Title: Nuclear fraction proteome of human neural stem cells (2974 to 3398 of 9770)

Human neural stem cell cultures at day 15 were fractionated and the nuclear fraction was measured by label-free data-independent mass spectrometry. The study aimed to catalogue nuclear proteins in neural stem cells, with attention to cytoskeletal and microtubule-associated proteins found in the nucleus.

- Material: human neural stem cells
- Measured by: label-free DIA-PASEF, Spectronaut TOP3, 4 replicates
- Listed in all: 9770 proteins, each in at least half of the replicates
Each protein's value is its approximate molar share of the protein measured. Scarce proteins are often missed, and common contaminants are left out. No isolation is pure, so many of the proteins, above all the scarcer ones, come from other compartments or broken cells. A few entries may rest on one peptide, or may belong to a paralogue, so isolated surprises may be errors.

rank,gene,description,share (ppm),seen_in
2974,POGLUT2,Protein O-glucosyltransferase 2,55,4/4
2975,JADE1,Protein Jade-1,55,4/4
2976,PPIL3,Peptidyl-prolyl cis-trans isomerase-like 3,55,4/4
2977,RFXAP,Regulatory factor X-associated protein,55,4/4
2978,TSR1,Pre-rRNA-processing protein TSR1 homolog,55,4/4
2979,PIAS1,E3 SUMO-protein ligase PIAS1,55,4/4
2980,FASTKD1,"FAST kinase domain-containing protein 1, mitochondrial",55,4/4
2981,TASOR,Protein TASOR,55,4/4
2982,EML1,Echinoderm microtubule-associated protein-like 1,55,4/4
2983,MRPL58,Large ribosomal subunit protein mL62,55,4/4
2984,UBE2D2,Ubiquitin-conjugating enzyme E2 D2,55,4/4
2985,TEAD1,Transcriptional enhancer factor TEF-1,55,4/4
2986,BCL7A,B-cell CLL/lymphoma 7 protein family member A,55,4/4
2987,MGME1,Mitochondrial genome maintenance exonuclease 1,55,4/4
2988,COL6A3,Collagen alpha-3(VI) chain,55,3/4
2989,NDUFS4,"NADH dehydrogenase [ubiquinone] iron-sulfur protein 4, mitochondrial",55,4/4
2990,SMARCAL1,SWI/SNF-related matrix-associated actin-dependent regulator of chromatin subfamily A-like protein 1,55,4/4
2991,CD46,Membrane cofactor protein,55,4/4
2992,OS9,Protein OS-9,55,4/4
2993,FAH,Fumarylacetoacetase,55,4/4
2994,ZNF280B,Zinc finger protein 280B,55,4/4
2995,JPT2,Jupiter microtubule associated homolog 2,55,4/4
2996,TDG,G/T mismatch-specific thymine DNA glycosylase,55,4/4
2997,LIN54,Protein lin-54 homolog,55,4/4
2998,CFDP1,Craniofacial development protein 1,54,4/4
2999,MAPRE2,Microtubule-associated protein RP/EB family member 2,54,4/4
3000,SLC6A8,Sodium- and chloride-dependent creatine transporter 1,54,4/4
3001,TIMM13,Mitochondrial import inner membrane translocase subunit Tim13,54,4/4
3002,MRPL21,Large ribosomal subunit protein bL21m,54,4/4
3003,KLC2,Kinesin light chain 2,54,4/4
3004,TBL1X,F-box-like/WD repeat-containing protein TBL1X,54,4/4
3005,CADM2,Cell adhesion molecule 2,54,4/4
3006,UFM1,Ubiquitin-fold modifier 1,54,4/4
3007,ODR4,Protein odr-4 homolog,54,4/4
3008,PFAS,Phosphoribosylformylglycinamidine synthase,54,4/4
3009,KAT6A,Histone acetyltransferase KAT6A,54,4/4
3010,ALG2,"Alpha-1,3/1,6-mannosyltransferase ALG2",54,4/4
3011,UBE2L3,Ubiquitin-conjugating enzyme E2 L3,54,4/4
3012,KDM5A,Lysine-specific demethylase 5A,54,4/4
3013,TARS2,"Threonine--tRNA ligase, mitochondrial",54,4/4
3014,CSK,Tyrosine-protein kinase CSK,54,4/4
3015,PAK2,Serine/threonine-protein kinase PAK 2,54,4/4
3016,JPT1,Jupiter microtubule associated homolog 1,54,4/4
3017,SCAMP3,Secretory carrier-associated membrane protein 3,54,4/4
3018,NYNRIN,Protein NYNRIN,54,4/4
3019,NNAT,Neuronatin,54,4/4
3020,BTF3,Transcription factor BTF3,54,4/4
3021,SYT5,Synaptotagmin-5,54,4/4
3022,SLC4A1AP,Kanadaptin,54,4/4
3023,ABCA2,ATP-binding cassette sub-family A member 2,54,4/4
3024,EPHB4,Ephrin type-B receptor 4,54,4/4
3025,PSMB3,Proteasome subunit beta type-3,54,4/4
3026,GPC2,Glypican-2,54,4/4
3027,ITSN1,Intersectin-1,54,4/4
3028,TADA1,Transcriptional adapter 1,54,4/4
3029,AIP,AH receptor-interacting protein,54,4/4
3030,PPP5C,Serine/threonine-protein phosphatase 5,54,4/4
3031,LRIF1,Ligand-dependent nuclear receptor-interacting factor 1,54,4/4
3032,ZNF629,Zinc finger protein 629,54,4/4
3033,ZBTB12,Zinc finger and BTB domain-containing protein 12,54,4/4
3034,PROM1,Prominin-1,54,4/4
3035,CLTB,Clathrin light chain B,54,4/4
3036,CMTM7,CKLF-like MARVEL transmembrane domain-containing protein 7,54,4/4
3037,CENPC,Centromere protein C,53,4/4
3038,USP42,Ubiquitin carboxyl-terminal hydrolase 42,53,4/4
3039,HSPA13,Heat shock 70 kDa protein 13,53,4/4
3040,TDRKH,Tudor and KH domain-containing protein,53,4/4
3041,JTB,Protein JTB,53,4/4
3042,MVB12A,Multivesicular body subunit 12A,53,4/4
3043,GTF2B,Transcription initiation factor IIB,53,4/4
3044,PITPNA,Phosphatidylinositol transfer protein alpha isoform,53,4/4
3045,TRIM2,Tripartite motif-containing protein 2,53,4/4
3046,MRPS27,Small ribosomal subunit protein mS27,53,4/4
3047,ECHS1,"Enoyl-CoA hydratase, mitochondrial",53,4/4
3048,KAT5,Histone acetyltransferase KAT5,53,4/4
3049,ATP6V1B2,"V-type proton ATPase subunit B, brain isoform",53,4/4
3050,GOLGA2,Golgin subfamily A member 2,53,4/4
3051,TMX2,Thioredoxin-related transmembrane protein 2,53,4/4
3052,PIP4P1,"Type 1 phosphatidylinositol 4,5-bisphosphate 4-phosphatase",53,4/4
3053,RDH13,Retinol dehydrogenase 13,53,4/4
3054,ZBTB2,Zinc finger and BTB domain-containing protein 2,53,4/4
3055,RRP7A,Ribosomal RNA-processing protein 7 homolog A,53,4/4
3056,HSPBP1,Hsp70-binding protein 1,53,4/4
3057,MRPS6,Small ribosomal subunit protein bS6m,53,4/4
3058,CCDC97,Coiled-coil domain-containing protein 97,53,4/4
3059,CCDC88A,Girdin,53,4/4
3060,SEC24B,Protein transport protein Sec24B,53,4/4
3061,CEP43,Centrosomal protein 43,53,4/4
3062,MYCBP,c-Myc-binding protein,53,4/4
3063,PSMA7,Proteasome subunit alpha type-7,53,4/4
3064,MT-CYB,Cytochrome b,53,4/4
3065,L3MBTL2,Lethal(3)malignant brain tumor-like protein 2,53,4/4
3066,CDK12,Cyclin-dependent kinase 12,53,4/4
3067,WASF2,Actin-binding protein WASF2,53,4/4
3068,NDUFAB1,"Acyl carrier protein, mitochondrial",53,4/4
3069,ALG8,"Dolichyl pyrophosphate Glc1Man9GlcNAc2 alpha-1,3-glucosyltransferase",53,4/4
3070,RP2,Protein XRP2,53,4/4
3071,PCGF1,Polycomb group RING finger protein 1,53,4/4
3072,MED23,Mediator of RNA polymerase II transcription subunit 23,53,4/4
3073,RDH14,Retinol dehydrogenase 14,53,4/4
3074,LIG1,DNA ligase 1,53,4/4
3075,ECT2,Protein ECT2,53,4/4
3076,SCAI,Protein SCAI,53,4/4
3077,NUP42,Nucleoporin NUP42,53,4/4
3078,CAPN5,Calpain-5,53,4/4
3079,PTGFRN,Prostaglandin F2 receptor negative regulator,53,4/4
3080,EPC2,Enhancer of polycomb homolog 2,53,4/4
3081,EPHA4,Ephrin type-A receptor 4,52,4/4
3082,THUMPD1,THUMP domain-containing protein 1,52,4/4
3083,ETFB,Electron transfer flavoprotein subunit beta,52,4/4
3084,SQLE,Squalene monooxygenase,52,4/4
3085,ALG5,Dolichyl-phosphate beta-glucosyltransferase,52,4/4
3086,EXOC4,Exocyst complex component 4,52,4/4
3087,MRM3,"rRNA methyltransferase 3, mitochondrial",52,4/4
3088,RHOT2,Mitochondrial Rho GTPase 2,52,4/4
3089,MED16,Mediator of RNA polymerase II transcription subunit 16,52,4/4
3090,LIN7C,Protein lin-7 homolog C,52,4/4
3091,DDX20,Probable ATP-dependent RNA helicase DDX20,52,4/4
3092,LAMP2,Lysosome-associated membrane glycoprotein 2,52,4/4
3093,PFDN6,Prefoldin subunit 6,52,4/4
3094,ARSB,Arylsulfatase B,52,4/4
3095,SPEN,Msx2-interacting protein,52,4/4
3096,TRMT10C,tRNA methyltransferase 10 homolog C,52,4/4
3097,CACTIN,Splicing factor Cactin,52,4/4
3098,NYAP1,Neuronal tyrosine-phosphorylated phosphoinositide-3-kinase adapter 1,52,4/4
3099,LSM12,Protein LSM12,52,4/4
3100,DCUN1D1,DCN1-like protein 1,52,4/4
3101,NOP16,Nucleolar protein 16,52,4/4
3102,PRPS1,Ribose-phosphate pyrophosphokinase 1,52,4/4
3103,STX17,Syntaxin-17,52,4/4
3104,ACTR5,Actin-related protein 5,52,4/4
3105,ABHD6,Monoacylglycerol lipase ABHD6,52,4/4
3106,PTCD3,Small ribosomal subunit protein mS39,52,4/4
3107,ALOX5,Polyunsaturated fatty acid 5-lipoxygenase,52,4/4
3108,DIMT1,Dimethyladenosine transferase,52,4/4
3109,RTCA,RNA 3'-terminal phosphate cyclase,52,4/4
3110,ADARB1,Double-stranded RNA-specific editase 1,52,4/4
3111,NCAPH,Condensin complex subunit 2,52,4/4
3112,EPN1,Epsin-1,52,4/4
3113,GOLT1B,Vesicle transport protein GOT1B,52,4/4
3114,SLC15A4,Solute carrier family 15 member 4,52,4/4
3115,TMEFF1,Tomoregulin-1,52,4/4
3116,KIAA1549,UPF0606 protein KIAA1549,52,4/4
3117,MBTD1,MBT domain-containing protein 1,52,4/4
3118,FXYD6,FXYD domain-containing ion transport regulator 6,52,4/4
3119,ABLIM1,Actin-binding LIM protein 1,52,4/4
3120,ABHD17B,Alpha/beta hydrolase domain-containing protein 17B,52,4/4
3121,NCOR1,Nuclear receptor corepressor 1,52,4/4
3122,AFG3L2,Mitochondrial inner membrane m-AAA protease component AFG3L2,52,4/4
3123,PTDSS1,Phosphatidylserine synthase 1,52,4/4
3124,TOE1,Target of EGR1 protein 1,52,4/4
3125,SELENOS,Selenoprotein S,52,4/4
3126,PHAX,Phosphorylated adapter RNA export protein,52,4/4
3127,LIN37,Protein lin-37 homolog,52,4/4
3128,UGP2,UTP--glucose-1-phosphate uridylyltransferase,52,4/4
3129,STK35,Serine/threonine-protein kinase 35,52,4/4
3130,TXNIP,Thioredoxin-interacting protein,52,4/4
3131,GGCT,Gamma-glutamylcyclotransferase,52,4/4
3132,BLMH,Bleomycin hydrolase,51,4/4
3133,DDI2,Protein DDI1 homolog 2,51,4/4
3134,STX18,Syntaxin-18,51,4/4
3135,UBA6,Ubiquitin-like modifier-activating enzyme 6,51,4/4
3136,ADSL,Adenylosuccinate lyase,51,4/4
3137,C8orf33,UPF0488 protein C8orf33,51,4/4
3138,DDX19B,ATP-dependent RNA helicase DDX19B,51,4/4
3139,ADPGK,ADP-dependent glucokinase,51,4/4
3140,NOB1,RNA-binding protein NOB1,51,4/4
3141,REPIN1,DNA-binding protein REPIN1,51,4/4
3142,PDK3,"[Pyruvate dehydrogenase (acetyl-transferring)] kinase isozyme 3, mitochondrial",51,4/4
3143,LYPLA2,Acyl-protein thioesterase 2,51,4/4
3144,MERTK,Tyrosine-protein kinase Mer,51,4/4
3145,MTFR2,Mitochondrial fission regulator 2,51,4/4
3146,STRN,Striatin,51,4/4
3147,NACA,"Nascent polypeptide-associated complex subunit alpha, muscle-specific form",51,4/4
3148,ANKHD1,Ankyrin repeat and KH domain-containing protein 1,51,4/4
3149,NAGA,Alpha-N-acetylgalactosaminidase,51,4/4
3150,UQCR10,Cytochrome b-c1 complex subunit 9,51,4/4
3151,AHSA1,Activator of 90 kDa heat shock protein ATPase homolog 1,51,4/4
3152,PUM2,Pumilio homolog 2,51,4/4
3153,PXDN,Peroxidasin homolog,51,4/4
3154,HFM1,Probable ATP-dependent DNA helicase HFM1,51,4/4
3155,ZC3H4,Zinc finger CCCH domain-containing protein 4,51,4/4
3156,FUT8,"Alpha-(1,6)-fucosyltransferase",51,4/4
3157,NKRF,NF-kappa-B-repressing factor,51,4/4
3158,TRIM39,E3 ubiquitin-protein ligase TRIM39,51,4/4
3159,ITGA2,Integrin alpha-2,51,4/4
3160,ELOA,Elongin-A,51,4/4
3161,UBE2G2,Ubiquitin-conjugating enzyme E2 G2,51,4/4
3162,UQCC2,Ubiquinol-cytochrome c reductase complex assembly factor 2,51,4/4
3163,LMTK2,Serine/threonine-protein kinase LMTK2,51,4/4
3164,VPS26B,Vacuolar protein sorting-associated protein 26B,51,4/4
3165,MARK2,Serine/threonine-protein kinase MARK2,51,4/4
3166,ZNF384,Zinc finger protein 384,51,4/4
3167,VMP1,Vacuole membrane protein 1,51,4/4
3168,TTC1,Tetratricopeptide repeat protein 1,51,4/4
3169,PPP2CB,Serine/threonine-protein phosphatase 2A catalytic subunit beta isoform,51,4/4
3170,HAUS6,HAUS augmin-like complex subunit 6,51,4/4
3171,ARHGAP21,Rho GTPase-activating protein 21,51,4/4
3172,TP53RK,EKC/KEOPS complex subunit TP53RK,50,4/4
3173,FAM169A,Soluble lamin-associated protein of 75 kDa,50,4/4
3174,SYF2,Pre-mRNA-splicing factor SYF2,50,4/4
3175,RAB1B,Ras-related protein Rab-1B,50,4/4
3176,FBXO28,F-box only protein 28,50,4/4
3177,ZNF316,Zinc finger protein 316,50,4/4
3178,VPS4A,Vacuolar protein sorting-associated protein 4A,50,4/4
3179,EXOC1,Exocyst complex component 1,50,4/4
3180,DNAJC3,DnaJ homolog subfamily C member 3,50,4/4
3181,KLF16,Krueppel-like factor 16,50,4/4
3182,ARPC5,Actin-related protein 2/3 complex subunit 5,50,4/4
3183,POLR3C,DNA-directed RNA polymerase III subunit RPC3,50,4/4
3184,OGFOD3,2-oxoglutarate and iron-dependent oxygenase domain-containing protein 3,50,4/4
3185,TCAF1,TRPM8 channel-associated factor 1,50,4/4
3186,KIAA1217,Sickle tail protein homolog,50,4/4
3187,GORASP2,Golgi reassembly-stacking protein 2,50,4/4
3188,RPS4Y2,"Small ribosomal subunit protein eS4, Y isoform 2",50,3/4
3189,NR2C1,Nuclear receptor subfamily 2 group C member 1,50,4/4
3190,CDKN2AIPNL,CDKN2AIP N-terminal-like protein,50,4/4
3191,EPN2,Epsin-2,50,4/4
3192,ANXA11,Annexin A11,50,4/4
3193,ERCC3,General transcription and DNA repair factor IIH helicase/translocase subunit XPB,50,4/4
3194,MTHFD2,"Bifunctional methylenetetrahydrofolate dehydrogenase/cyclohydrolase, mitochondrial",50,4/4
3195,ERCC2,General transcription and DNA repair factor IIH helicase subunit XPD,50,4/4
3196,NDUFA6,NADH dehydrogenase [ubiquinone] 1 alpha subcomplex subunit 6,50,4/4
3197,INPP4A,Inositol polyphosphate-4-phosphatase type I A,50,4/4
3198,POP7,Ribonuclease P protein subunit p20,50,4/4
3199,OSBP,Oxysterol-binding protein 1,50,4/4
3200,CHD2,Chromodomain-helicase-DNA-binding protein 2,50,4/4
3201,USF1,Upstream stimulatory factor 1,50,4/4
3202,SPAG7,Sperm-associated antigen 7,50,4/4
3203,E2F6,Transcription factor E2F6,50,4/4
3204,MAP7D3,MAP7 domain-containing protein 3,50,4/4
3205,RNPEP,Aminopeptidase B,50,4/4
3206,NEIL2,Endonuclease 8-like 2,50,4/4
3207,CERS6,Ceramide synthase 6,50,4/4
3208,CACNA2D2,Voltage-dependent calcium channel subunit alpha-2/delta-2,50,4/4
3209,CRKL,Crk-like protein,50,4/4
3210,DPY19L4,Probable C-mannosyltransferase DPY19L4,50,4/4
3211,GEMIN5,Gem-associated protein 5,50,4/4
3212,RRM2,Ribonucleoside-diphosphate reductase subunit M2,50,4/4
3213,MYBL2,Myb-related protein B,49,4/4
3214,MIOS,GATOR2 complex protein MIOS,49,4/4
3215,TMEM254,Transmembrane protein 254,49,4/4
3216,TEAD3,Transcriptional enhancer factor TEF-5,49,4/4
3217,MYOF,Myoferlin,49,4/4
3218,MRPL4,Large ribosomal subunit protein uL4m,49,4/4
3219,TAF9,Transcription initiation factor TFIID subunit 9,49,4/4
3220,SUCO,SUN domain-containing ossification factor,49,4/4
3221,DHRS7B,Dehydrogenase/reductase SDR family member 7B,49,4/4
3222,ATL2,Atlastin-2,49,4/4
3223,RBM19,Probable RNA-binding protein 19,49,4/4
3224,LTBP1,Latent-transforming growth factor beta-binding protein 1,49,4/4
3225,MT-ND1,NADH-ubiquinone oxidoreductase chain 1,49,4/4
3226,YTHDF3,YTH domain-containing family protein 3,49,4/4
3227,RCE1,CAAX prenyl protease 2,49,4/4
3228,USP11,Ubiquitin carboxyl-terminal hydrolase 11,49,4/4
3229,PKNOX1,Homeobox protein PKNOX1,49,4/4
3230,PACSIN2,Protein kinase C and casein kinase substrate in neurons protein 2,49,4/4
3231,PFKL,"ATP-dependent 6-phosphofructokinase, liver type",49,4/4
3232,MRPL9,Large ribosomal subunit protein bL9m,49,4/4
3233,SGO2,Shugoshin 2,49,4/4
3234,PRR3,Proline-rich protein 3,49,4/4
3235,TUBB6,Tubulin beta-6 chain,49,4/4
3236,WDR76,WD repeat-containing protein 76,49,4/4
3237,TP53I3,Quinone oxidoreductase PIG3,49,4/4
3238,POLDIP2,Polymerase delta-interacting protein 2,49,4/4
3239,RAB13,Ras-related protein Rab-13,49,4/4
3240,SEC31A,Protein transport protein Sec31A,49,4/4
3241,ATAD1,Outer mitochondrial transmembrane helix translocase,49,4/4
3242,AGTRAP,Type-1 angiotensin II receptor-associated protein,49,4/4
3243,DCTN4,Dynactin subunit 4,49,4/4
3244,CRAT,Carnitine O-acetyltransferase,49,4/4
3245,NOL8,Nucleolar protein 8,49,4/4
3246,RFX5,DNA-binding protein RFX5,49,4/4
3247,MBD1,Methyl-CpG-binding domain protein 1,49,4/4
3248,ATP6V0C,V-type proton ATPase 16 kDa proteolipid subunit c,49,4/4
3249,GFPT1,Glutamine--fructose-6-phosphate aminotransferase [isomerizing] 1,49,4/4
3250,ELL,RNA polymerase II elongation factor ELL,49,4/4
3251,ZCCHC9,Zinc finger CCHC domain-containing protein 9,49,4/4
3252,MRPS15,Small ribosomal subunit protein uS15m,49,4/4
3253,AGO2,Protein argonaute-2,49,4/4
3254,THOC7,THO complex subunit 7,49,4/4
3255,LGALS1,Galectin-1,49,4/4
3256,HUWE1,E3 ubiquitin-protein ligase HUWE1,49,4/4
3257,ROCK2,Rho-associated protein kinase 2,49,4/4
3258,PRDM10,PR domain zinc finger protein 10,48,4/4
3259,ICE2,Little elongation complex subunit 2,48,4/4
3260,SLC11A2,Natural resistance-associated macrophage protein 2,48,4/4
3261,TIMP3,Metalloproteinase inhibitor 3,48,4/4
3262,ERP44,Endoplasmic reticulum resident protein 44,48,4/4
3263,CCN1,CCN family member 1,48,4/4
3264,BABAM1,BRISC and BRCA1-A complex member 1,48,4/4
3265,KIF5C,Kinesin heavy chain isoform 5C,48,4/4
3266,B3GAT3,Galactosylgalactosylxylosylprotein 3-beta-glucuronosyltransferase 3,48,4/4
3267,SLC6A6,Sodium- and chloride-dependent taurine transporter,48,4/4
3268,ZNF646,Zinc finger protein 646,48,4/4
3269,AKAP11,A-kinase anchor protein 11,48,4/4
3270,CNOT9,CCR4-NOT transcription complex subunit 9,48,4/4
3271,EEFSEC,Selenocysteine-specific elongation factor,48,4/4
3272,CLPTM1,Putative lipid scramblase CLPTM1,48,4/4
3273,GAPVD1,GTPase-activating protein and VPS9 domain-containing protein 1,48,4/4
3274,SKIC3,Superkiller complex protein 3,48,4/4
3275,NEPRO,Nucleolus and neural progenitor protein,48,4/4
3276,NT5C3A,Cytosolic 5'-nucleotidase 3A,48,4/4
3277,MKRN2,E3 ubiquitin-protein ligase makorin-2,48,4/4
3278,HS2ST1,Heparan sulfate 2-O-sulfotransferase 1,48,4/4
3279,ACADVL,"Very long-chain specific acyl-CoA dehydrogenase, mitochondrial",48,4/4
3280,ZFHX3,Zinc finger homeobox protein 3,48,4/4
3281,MAP2K7,Dual specificity mitogen-activated protein kinase kinase 7,48,4/4
3282,MAGED2,Melanoma-associated antigen D2,48,4/4
3283,BCS1L,Mitochondrial chaperone BCS1,48,4/4
3284,SNRNP27,U4/U6.U5 small nuclear ribonucleoprotein 27 kDa protein,48,4/4
3285,SPTB,"Spectrin beta chain, erythrocytic",48,4/4
3286,DOCK7,Dedicator of cytokinesis protein 7,48,4/4
3287,CENPN,Centromere protein N,48,4/4
3288,ST3GAL1,"CMP-N-acetylneuraminate-beta-galactosamide-alpha-2,3-sialyltransferase 1",48,3/4
3289,NSRP1,Nuclear speckle splicing regulatory protein 1,48,4/4
3290,PINX1,PIN2/TERF1-interacting telomerase inhibitor 1,48,4/4
3291,NDUFB1,NADH dehydrogenase [ubiquinone] 1 beta subcomplex subunit 1,48,4/4
3292,SCRN1,Secernin-1,48,4/4
3293,PIGU,GPI-anchor transamidase component PIGU,48,4/4
3294,PDZD11,PDZ domain-containing protein 11,48,4/4
3295,PRSS23,Serine protease 23,48,4/4
3296,NAMPT,Nicotinamide phosphoribosyltransferase,48,4/4
3297,ALG6,"Dolichyl pyrophosphate Man9GlcNAc2 alpha-1,3-glucosyltransferase",48,4/4
3298,PGP,Glycerol-3-phosphate phosphatase,48,4/4
3299,NT5DC2,5'-nucleotidase domain-containing protein 2,48,4/4
3300,POLR1E,DNA-directed RNA polymerase I subunit RPA49,48,4/4
3301,BRI3BP,BRI3-binding protein,48,4/4
3302,ASH1L,Histone-lysine N-methyltransferase ASH1L,48,4/4
3303,DAXX,Death domain-associated protein 6,48,4/4
3304,ARMC1,Armadillo repeat-containing protein 1,48,4/4
3305,COX7C,"Cytochrome c oxidase subunit 7C, mitochondrial",48,4/4
3306,GKAP1,G kinase-anchoring protein 1,48,4/4
3307,ACP2,Lysosomal acid phosphatase,48,4/4
3308,KAT14,Cysteine-rich protein 2-binding protein,48,4/4
3309,ZNF813,Zinc finger protein 813,48,4/4
3310,CADM4,Cell adhesion molecule 4,48,4/4
3311,UBAC2,Ubiquitin-associated domain-containing protein 2,48,4/4
3312,INO80,Chromatin-remodeling ATPase INO80,48,4/4
3313,POLA1,DNA polymerase alpha catalytic subunit,48,4/4
3314,MIS18BP1,Mis18-binding protein 1,48,4/4
3315,BET1,BET1 homolog,48,4/4
3316,CDK2AP1,Cyclin-dependent kinase 2-associated protein 1,47,4/4
3317,AMT,"Aminomethyltransferase, mitochondrial",47,4/4
3318,RPS26,Small ribosomal subunit protein eS26,47,4/4
3319,MRS2,"Magnesium transporter MRS2 homolog, mitochondrial",47,4/4
3320,CCDC50,Coiled-coil domain-containing protein 50,47,4/4
3321,FAT1,Protocadherin Fat 1,47,4/4
3322,RAP2A,Ras-related protein Rap-2a,47,4/4
3323,CCDC86,Coiled-coil domain-containing protein 86,47,4/4
3324,ZCRB1,Zinc finger CCHC-type and RNA-binding motif-containing protein 1,47,4/4
3325,RMI2,RecQ-mediated genome instability protein 2,47,4/4
3326,RPF1,Ribosome production factor 1,47,4/4
3327,UMPS,Uridine 5'-monophosphate synthase,47,4/4
3328,TAB1,TGF-beta-activated kinase 1 and MAP3K7-binding protein 1,47,4/4
3329,ATP6V0A2,V-type proton ATPase 116 kDa subunit a 2,47,4/4
3330,TXNDC12,Thioredoxin domain-containing protein 12,47,4/4
3331,PDHX,"Pyruvate dehydrogenase protein X component, mitochondrial",47,4/4
3332,PRIM1,DNA primase small subunit,47,4/4
3333,MSL3,MSL complex subunit 3,47,4/4
3334,ZBTB40,Zinc finger and BTB domain-containing protein 40,47,4/4
3335,ZNF579,Zinc finger protein 579,47,4/4
3336,FBXO38,F-box only protein 38,47,4/4
3337,XPO7,Exportin-7,47,4/4
3338,STEEP1,STING ER exit protein,47,4/4
3339,CWF19L2,CWF19-like protein 2,47,4/4
3340,CARM1,Histone-arginine methyltransferase CARM1,47,4/4
3341,MTNAP1,Mitochondrial nucleoid-associated protein 1,47,4/4
3342,MAGT1,Dolichyl-diphosphooligosaccharide--protein glycosyltransferase subunit MAGT1,47,4/4
3343,POMP,Proteasome maturation protein,47,3/4
3344,TM7SF2,Delta(14)-sterol reductase TM7SF2,47,4/4
3345,EPM2AIP1,EPM2A-interacting protein 1,47,4/4
3346,ZC3HAV1,Zinc finger CCCH-type antiviral protein 1,47,4/4
3347,SLC7A1,High affinity cationic amino acid transporter 1,47,4/4
3348,TSEN34,tRNA-splicing endonuclease subunit Sen34,47,4/4
3349,SNX27,Sorting nexin-27,47,4/4
3350,LACTB,"Serine beta-lactamase-like protein LACTB, mitochondrial",47,4/4
3351,NOP53,Ribosome biogenesis protein NOP53,47,4/4
3352,CDC42BPA,Serine/threonine-protein kinase MRCK alpha,47,4/4
3353,GTSE1,G2 and S phase-expressed protein 1,47,4/4
3354,ERO1A,ERO1-like protein alpha,47,4/4
3355,UBFD1,Ubiquitin domain-containing protein UBFD1,47,4/4
3356,PARG,Poly(ADP-ribose) glycohydrolase,47,4/4
3357,MRPS10,Small ribosomal subunit protein uS10m,47,4/4
3358,DHX40,Probable ATP-dependent RNA helicase DHX40,47,4/4
3359,POLA2,DNA polymerase alpha subunit B,47,4/4
3360,GPATCH1,G patch domain-containing protein 1,47,4/4
3361,GPX1,Glutathione peroxidase 1,47,4/4
3362,AKAP8L,A-kinase anchor protein 8-like,47,4/4
3363,ITCH,E3 ubiquitin-protein ligase Itchy homolog,47,4/4
3364,RIOX1,Ribosomal oxygenase 1,47,4/4
3365,ERBB2,Receptor tyrosine-protein kinase erbB-2,47,4/4
3366,GSTA4,Glutathione S-transferase A4,47,4/4
3367,AP4M1,AP-4 complex subunit mu-1,47,4/4
3368,UBE2A,Ubiquitin-conjugating enzyme E2 A,47,4/4
3369,DOCK1,Dedicator of cytokinesis protein 1,47,4/4
3370,CNNM4,Metal transporter CNNM4,47,4/4
3371,RETSAT,"All-trans-retinol 13,14-reductase",46,4/4
3372,GPATCH4,G patch domain-containing protein 4,46,4/4
3373,DMD,Dystrophin,46,4/4
3374,DPY19L3,Protein C-mannosyl-transferase DPY19L3,46,4/4
3375,CETN3,Centrin-3,46,4/4
3376,YIPF4,Protein YIPF4,46,4/4
3377,CLNS1A,Methylosome subunit pICln,46,4/4
3378,ORC1,Origin recognition complex subunit 1,46,4/4
3379,SYT1,Synaptotagmin-1,46,4/4
3380,ZCCHC3,Zinc finger CCHC domain-containing protein 3,46,4/4
3381,TMEM161A,Transmembrane protein 161A,46,4/4
3382,TBCA,Tubulin-specific chaperone A,46,4/4
3383,CCDC59,Thyroid transcription factor 1-associated protein 26,46,4/4
3384,NFX1,Transcriptional repressor NF-X1,46,4/4
3385,DHX33,ATP-dependent RNA helicase DHX33,46,4/4
3386,UIMC1,BRCA1-A complex subunit RAP80,46,4/4
3387,RNF170,E3 ubiquitin-protein ligase RNF170,46,4/4
3388,KHDC4,KH homology domain-containing protein 4,46,4/4
3389,SNX6,Sorting nexin-6,46,4/4
3390,MYCBP2,E3 ubiquitin-protein ligase MYCBP2,46,4/4
3391,TFDP2,Transcription factor Dp-2,46,4/4
3392,CENPS,Centromere protein S,46,4/4
3393,NF1,Neurofibromin,46,4/4
3394,POLE2,DNA polymerase epsilon subunit 2,46,4/4
3395,UNC45A,Protein unc-45 homolog A,46,4/4
3396,SUPT20H,Transcription factor SPT20 homolog,46,4/4
3397,GPAT4,Glycerol-3-phosphate acyltransferase 4,46,4/4
3398,CHD6,Chromodomain-helicase-DNA-binding protein 6,46,4/4